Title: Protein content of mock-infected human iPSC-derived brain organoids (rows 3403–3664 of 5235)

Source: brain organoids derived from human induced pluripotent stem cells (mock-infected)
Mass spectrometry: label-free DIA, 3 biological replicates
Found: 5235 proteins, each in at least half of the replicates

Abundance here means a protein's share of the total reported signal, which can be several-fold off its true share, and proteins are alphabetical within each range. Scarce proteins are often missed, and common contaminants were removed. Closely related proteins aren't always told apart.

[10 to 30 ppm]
Symbol,Accession,Name
ABCF2,Q9UG63,ATP-binding cassette sub-family F member 2
ABHD11,Q8NFV4,sn-1-specific diacylglycerol lipase ABHD11
ABHD12,Q8N2K0,Lysophosphatidylserine lipase ABHD12
ADGRG1,Q9Y653,Adhesion G-protein coupled receptor G1
ADI1,Q9BV57,Acireductone dioxygenase
AFG2A,Q8NB90,ATPase family gene 2 protein homolog A
AGAP3,Q96P47,"Arf-GAP with GTPase, ANK repeat and PH domain-containing protein 3"
ALAD,P13716,Delta-aminolevulinic acid dehydratase
ANAPC7,Q9UJX3,Anaphase-promoting complex subunit 7
ANO10,Q9NW15,Anoctamin-10
AQR,O60306,RNA helicase aquarius
ARAF,P10398,Serine/threonine-protein kinase A-Raf
ARFGAP2,Q8N6H7,ADP-ribosylation factor GTPase-activating protein 2
ARFGEF1,Q9Y6D6,Brefeldin A-inhibited guanine nucleotide-exchange protein 1
ARHGEF12,Q9NZN5,Rho guanine nucleotide exchange factor 12
ARMCX3,Q9UH62,Armadillo repeat-containing X-linked protein 3
ASCC3,Q8N3C0,Activating signal cointegrator 1 complex subunit 3
ATE1,O95260,Arginyl-tRNA--protein transferase 1
ATG3,Q9NT62,Ubiquitin-like-conjugating enzyme ATG3
ATP4A,P20648,Potassium-transporting ATPase alpha chain 1
AVL9,Q8NBF6,Late secretory pathway protein AVL9 homolog
BPTF,Q12830,Nucleosome-remodeling factor subunit BPTF
BRI3BP,Q8WY22,BRI3-binding protein
CAMSAP1,Q5T5Y3,Calmodulin-regulated spectrin-associated protein 1
CARMIL1,Q5VZK9,F-actin-uncapping protein LRRC16A
CASP6,P55212,Caspase-6
CCDC134,Q9H6E4,Coiled-coil domain-containing protein 134
CCNK,O75909,Cyclin-K
CCP110,O43303,Centriolar coiled-coil protein of 110 kDa
CD99L2,Q8TCZ2,CD99 antigen-like protein 2
CDH13,P55290,Cadherin-13
CEMIP2,Q9UHN6,Cell surface hyaluronidase CEMIP2
CENPB,P07199,Major centromere autoantigen B
CERS1,P27544,Ceramide synthase 1
CHCHD6,Q9BRQ6,MICOS complex subunit MIC25
CHD3,Q12873,Chromodomain-helicase-DNA-binding protein 3
CHD8,Q9HCK8,Chromodomain-helicase-DNA-binding protein 8
CIAO3,Q9H6Q4,Cytosolic iron-sulfur assembly component 3
CMIP,Q8IY22,C-Maf-inducing protein
CNOT11,Q9UKZ1,CCR4-NOT transcription complex subunit 11
CNOT6,Q9ULM6,CCR4-NOT transcription complex subunit 6
COG6,Q9Y2V7,Conserved oligomeric Golgi complex subunit 6
COL4A5,P29400,Collagen alpha-5(IV) chain
COL4A6,Q14031,Collagen alpha-6(IV) chain
COMMD1,Q8N668,COMM domain-containing protein 1
COMMD2,Q86X83,COMM domain-containing protein 2
COQ8B,Q96D53,"Atypical kinase COQ8B, mitochondrial"
CST3,P01034,Cystatin-C
CSTB,P04080,Cystatin-B
CTDP1,Q9Y5B0,RNA polymerase II subunit A C-terminal domain phosphatase
CYBC1,Q9BQA9,Cytochrome b-245 chaperone 1
DBR1,Q9UK59,Lariat debranching enzyme
DCAF11,Q8TEB1,DDB1- and CUL4-associated factor 11
DDI2,Q5TDH0,Protein DDI1 homolog 2
DDX20,Q9UHI6,Probable ATP-dependent RNA helicase DDX20
DDX50,Q9BQ39,ATP-dependent RNA helicase DDX50
DHRS7B,Q6IAN0,Dehydrogenase/reductase SDR family member 7B
DNAJC19,Q96DA6,Mitochondrial import inner membrane translocase subunit TIM14
DNAJC2,Q99543,DnaJ homolog subfamily C member 2
DUSP12,Q9UNI6,Dual specificity protein phosphatase 12
DUSP23,Q9BVJ7,Dual specificity protein phosphatase 23
DVL3,Q92997,Segment polarity protein dishevelled homolog DVL-3
EED,O75530,Polycomb protein EED
EIPR1,Q53HC9,EARP and GARP complex-interacting protein 1
ELMO2,Q96JJ3,Engulfment and cell motility protein 2
EMC4,Q5J8M3,ER membrane protein complex subunit 4
ENDOG,Q14249,"Endonuclease G, mitochondrial"
EPHB1,P54762,Ephrin type-B receptor 1
EPHB3,P54753,Ephrin type-B receptor 3
ERC1,Q8IUD2,ELKS/Rab6-interacting/CAST family member 1
ESYT2,A0FGR8,Extended synaptotagmin-2
EXOC6B,Q9Y2D4,Exocyst complex component 6B
FADS1,O60427,Acyl-CoA (8-3)-desaturase
FAM120A,Q9NZB2,Constitutive coactivator of PPAR-gamma-like protein 1
FAT4,Q6V0I7,Protocadherin Fat 4
FIBP,O43427,Acidic fibroblast growth factor intracellular-binding protein
FLRT2,O43155,Leucine-rich repeat transmembrane protein FLRT2
FYTTD1,Q96QD9,UAP56-interacting factor
FZD2,Q14332,Frizzled-2
GABRA3,P34903,Gamma-aminobutyric acid receptor subunit alpha-3
GABRB3,P28472,Gamma-aminobutyric acid receptor subunit beta-3
GALT,P07902,Galactose-1-phosphate uridylyltransferase
GCC2,Q8IWJ2,GRIP and coiled-coil domain-containing protein 2
GCLC,P48506,Glutamate--cysteine ligase catalytic subunit
GGACT,Q9BVM4,Gamma-glutamylaminecyclotransferase
GINS1,Q14691,DNA replication complex GINS protein PSF1
GINS3,Q9BRX5,DNA replication complex GINS protein PSF3
GIPC1,O14908,PDZ domain-containing protein GIPC1
GLA,P06280,Alpha-galactosidase A
GLIPR2,Q9H4G4,Golgi-associated plant pathogenesis-related protein 1
GLS,O94925,"Glutaminase kidney isoform, mitochondrial"
GLTP,Q9NZD2,Glycolipid transfer protein
GNL3,Q9BVP2,Guanine nucleotide-binding protein-like 3
GNPNAT1,Q96EK6,Glucosamine 6-phosphate N-acetyltransferase
GOLT1B,Q9Y3E0,Vesicle transport protein GOT1B
GRM3,Q14832,Metabotropic glutamate receptor 3
GTF2B,Q00403,Transcription initiation factor IIB
HDAC9,Q9UKV0,Histone deacetylase 9
HGH1,Q9BTY7,Protein HGH1 homolog
HIP1R,O75146,Huntingtin-interacting protein 1-related protein
HMCES,Q96FZ2,Abasic site processing protein HMCES
IDUA,P35475,Alpha-L-iduronidase
IFT122,Q9HBG6,Intraflagellar transport protein 122 homolog
IGF1R,P08069,Insulin-like growth factor 1 receptor
ITGAV,P06756,Integrin alpha-V
JUP,P14923,Junction plakoglobin
KAT7,O95251,Histone acetyltransferase KAT7
KCMF1,Q9P0J7,E3 ubiquitin-protein ligase KCMF1
KIF2C,Q99661,Kinesin-like protein KIF2C
KLHL14,Q9P2G3,Kelch-like protein 14
KRT18,P05783,"Keratin, type I cytoskeletal 18"
LACTB2,Q53H82,Endoribonuclease LACTB2
LAMTOR3,Q9UHA4,Ragulator complex protein LAMTOR3
LGALSL,Q3ZCW2,Galectin-related protein
LIMA1,Q9UHB6,LIM domain and actin-binding protein 1
LIN28B,Q6ZN17,Protein lin-28 homolog B
LINGO1,Q96FE5,Leucine-rich repeat and immunoglobulin-like domain-containing nogo receptor-interacting protein 1
LMX1A/LMX1B,Q8TE12,LIM homeobox transcription factor 1-alpha
LRATD2,Q96KN1,Protein LRATD2
LRCH2,Q5VUJ6,Leucine-rich repeat and calponin homology domain-containing protein 2
LRRN1,Q6UXK5,Leucine-rich repeat neuronal protein 1
MAD1L1,Q9Y6D9,Mitotic spindle assembly checkpoint protein MAD1
MAGED4,Q96JG8,Melanoma-associated antigen D4
MAN2C1,Q9NTJ4,Alpha-mannosidase 2C1
MAPK9,P45984,Mitogen-activated protein kinase 9
MDP1,Q86V88,Magnesium-dependent phosphatase 1
MED24,O75448,Mediator of RNA polymerase II transcription subunit 24
MEPCE,Q7L2J0,7SK snRNA methylphosphate capping enzyme
MFN2,O95140,Mitofusin-2
MFSD10,Q14728,Major facilitator superfamily domain-containing protein 10
MINDY1,Q8N5J2,Ubiquitin carboxyl-terminal hydrolase MINDY-1
MKRN2,Q9H000,E3 ubiquitin-protein ligase makorin-2
MMP15,P51511,Matrix metalloproteinase-15
MOCS3,O95396,Adenylyltransferase and sulfurtransferase MOCS3
MPC2,O95563,Mitochondrial pyruvate carrier 2
MRPL11,Q9Y3B7,Large ribosomal subunit protein uL11m
MRPL18,Q9H0U6,Large ribosomal subunit protein uL18m
MRPL21,Q7Z2W9,Large ribosomal subunit protein bL21m
MRPS16,Q9Y3D3,Small ribosomal subunit protein bS16m
MRPS22,P82650,Small ribosomal subunit protein mS22
MRPS26,Q9BYN8,Small ribosomal subunit protein mS26
MRPS27,Q92552,Small ribosomal subunit protein mS27
MRPS33,Q9Y291,Small ribosomal subunit protein mS33
MRPS7,Q9Y2R9,Small ribosomal subunit protein uS7m
MRTFB,Q9ULH7,Myocardin-related transcription factor B
MTA3,Q9BTC8,Metastasis-associated protein MTA3
MVB12B,Q9H7P6,Multivesicular body subunit 12B
NACC1,Q96RE7,Nucleus accumbens-associated protein 1
NAXD,Q8IW45,ATP-dependent (S)-NAD(P)H-hydrate dehydratase
NDUFA11,Q86Y39,NADH dehydrogenase [ubiquinone] 1 alpha subcomplex subunit 11
NECTIN1,Q15223,Nectin-1
NELFE,P18615,Negative elongation factor E
NIBAN2,Q96TA1,Protein Niban 2
NOL4L,Q96MY1,Nucleolar protein 4-like
NOS1AP,O75052,Carboxyl-terminal PDZ ligand of neuronal nitric oxide synthase protein
NT5C3B,Q969T7,7-methylguanosine phosphate-specific 5'-nucleotidase
NT5DC1,Q5TFE4,5'-nucleotidase domain-containing protein 1
NUMBL,Q9Y6R0,Numb-like protein
OGDHL,Q9ULD0,"2-oxoglutarate dehydrogenase-like, mitochondrial"
OSBPL11,Q9BXB4,Oxysterol-binding protein-related protein 11
OSBPL9,Q96SU4,Oxysterol-binding protein-related protein 9
OTUD6B,Q8N6M0,Deubiquitinase OTUD6B
P4HTM,Q9NXG6,Transmembrane prolyl 4-hydroxylase
PAAF1,Q9BRP4,Proteasomal ATPase-associated factor 1
PDCL,Q13371,Phosducin-like protein
PDE6D,O43924,"Retinal rod rhodopsin-sensitive cGMP 3',5'-cyclic phosphodiesterase subunit delta"
PELO,Q9BRX2,Protein pelota homolog
PES1,O00541,Pescadillo homolog
PHF2,O75151,Lysine-specific demethylase PHF2
PIP4K2A,P48426,Phosphatidylinositol 5-phosphate 4-kinase type-2 alpha
PIP4P1,Q86T03,"Type 1 phosphatidylinositol 4,5-bisphosphate 4-phosphatase"
PIP5K1A,Q99755,Phosphatidylinositol 4-phosphate 5-kinase type-1 alpha
PJA1,Q8NG27,E3 ubiquitin-protein ligase Praja-1
PKN1,Q16512,Serine/threonine-protein kinase N1
PLEKHA6,Q9Y2H5,Pleckstrin homology domain-containing family A member 6
PLGRKT,Q9HBL7,Plasminogen receptor (KT)
PLSCR3,Q9NRY6,Phospholipid scramblase 3
PMM2,O15305,Phosphomannomutase 2
PNPT1,Q8TCS8,"Polyribonucleotide nucleotidyltransferase 1, mitochondrial"
POLDIP2,Q9Y2S7,Polymerase delta-interacting protein 2
POLR2E,P19388,"DNA-directed RNA polymerases I, II, and III subunit RPABC1"
POU3F2,P20265,"POU domain, class 3, transcription factor 2"
PPP1R9B,Q96SB3,Neurabin-2
PPP6R2,O75170,Serine/threonine-protein phosphatase 6 regulatory subunit 2
PRKD2,Q9BZL6,Serine/threonine-protein kinase D2
PRPF39,Q86UA1,Pre-mRNA-processing factor 39
PTRH2,Q9Y3E5,"Peptidyl-tRNA hydrolase 2, mitochondrial"
PURA,Q00577,Transcriptional activator protein Pur-alpha
PYGL,P06737,"Glycogen phosphorylase, liver form"
RAB30,Q15771,Ras-related protein Rab-30
RALB,P11234,Ras-related protein Ral-B
RALGPS2,Q86X27,Ras-specific guanine nucleotide-releasing factor RalGPS2
RANBP10,Q6VN20,Ran-binding protein 10
RBBP5,Q15291,Retinoblastoma-binding protein 5
RBM19,Q9Y4C8,Probable RNA-binding protein 19
RBM28,Q9NW13,RNA-binding protein 28
RBM4B,Q9BQ04,RNA-binding protein 4B
RBM5,P52756,RNA-binding protein 5
RETREG3,Q86VR2,Reticulophagy regulator 3
RFC3,P40938,Replication factor C subunit 3
RFTN1,Q14699,Raftlin
RIOX1,Q9H6W3,Ribosomal oxygenase 1
RMDN3,Q96TC7,Regulator of microtubule dynamics protein 3
RNF7,Q9UBF6,RING-box protein 2
RTF2,Q9BY42,Replication termination factor 2
SAP130,Q9H0E3,Histone deacetylase complex subunit SAP130
SCAF1,Q9H7N4,"Splicing factor, arginine/serine-rich 19"
SCLY,Q96I15,Selenocysteine lyase
SDF2L1,Q9HCN8,Stromal cell-derived factor 2-like protein 1
SELENOI,Q9C0D9,Ethanolaminephosphotransferase 1
SENP3,Q9H4L4,Sentrin-specific protease 3
SETD3,Q86TU7,Actin-histidine N-methyltransferase
SEZ6L2,Q6UXD5,Seizure 6-like protein 2
SLC16A10,Q8TF71,Monocarboxylate transporter 10
SLC25A20,O43772,Mitochondrial carnitine/acylcarnitine carrier protein
SLC35B2,Q8TB61,Adenosine 3'-phospho 5'-phosphosulfate transporter 1
SLC39A10,Q9ULF5,Zinc transporter ZIP10
SLC4A7,Q9Y6M7,Sodium bicarbonate cotransporter 3
SMAP2,Q8WU79,Stromal membrane-associated protein 2
SMARCAD1,Q9H4L7,SWI/SNF-related matrix-associated actin-dependent regulator of chromatin subfamily A containing DEAD/H box 1
SNCG,O76070,Gamma-synuclein
SNX15,Q9NRS6,Sorting nexin-15
SOS1,Q07889,Son of sevenless homolog 1
SPC25,Q9HBM1,Kinetochore protein Spc25
SRGAP1,Q7Z6B7,SLIT-ROBO Rho GTPase-activating protein 1
STAM2,O75886,Signal transducing adapter molecule 2
SUMF2,Q8NBJ7,Inactive C-alpha-formylglycine-generating enzyme 2
TACC2,O95359,Transforming acidic coiled-coil-containing protein 2
TCF7L2,Q9NQB0,Transcription factor 7-like 2
THUMPD3,Q9BV44,tRNA (guanine(6)-N(2))-methyltransferase THUMP3
TMED5,Q9Y3A6,Transmembrane emp24 domain-containing protein 5
TMEM201,Q5SNT2,Transmembrane protein 201
TNIK,Q9UKE5,TRAF2 and NCK-interacting protein kinase
TOMM22,Q9NS69,Mitochondrial import receptor subunit TOM22 homolog
TRAPPC5,Q8IUR0,Trafficking protein particle complex subunit 5
TRIM3,O75382,Tripartite motif-containing protein 3
TRIM33,Q9UPN9,E3 ubiquitin-protein ligase TRIM33
TRMT1,Q9NXH9,tRNA (guanine(26)-N(2))-dimethyltransferase
TSR1,Q2NL82,Pre-rRNA-processing protein TSR1 homolog
TTC28,Q96AY4,Tetratricopeptide repeat protein 28
TXNDC9,O14530,Thioredoxin domain-containing protein 9
UBE3C,Q15386,Ubiquitin-protein ligase E3C
USE1,Q9NZ43,Vesicle transport protein USE1
USP34,Q70CQ2,Ubiquitin carboxyl-terminal hydrolase 34
USP48,Q86UV5,Ubiquitin carboxyl-terminal hydrolase 48
VIPAS39,Q9H9C1,Spermatogenesis-defective protein 39 homolog
WAPL,Q7Z5K2,Wings apart-like protein homolog
WDR11,Q9BZH6,WD repeat-containing protein 11
WDR13,Q9H1Z4,WD repeat-containing protein 13
WDR26,Q9H7D7,WD repeat-containing protein 26
WFS1,O76024,Wolframin
WNK2,Q9Y3S1,Serine/threonine-protein kinase WNK2
WNT7B,P56706,Protein Wnt-7b
XXYLT1,Q8NBI6,Xyloside xylosyltransferase 1
YIPF4,Q9BSR8,Protein YIPF4
ZC3H4,Q9UPT8,Zinc finger CCCH domain-containing protein 4
ZIC2,O95409,Zinc finger protein ZIC 2
ZMYM2,Q9UBW7,Zinc finger MYM-type protein 2
ZNF219,Q9P2Y4,Zinc finger protein 219
ZNF22,P17026,Zinc finger protein 22
ZNF346,Q9UL40,Zinc finger protein 346
ZNF384,Q8TF68,Zinc finger protein 384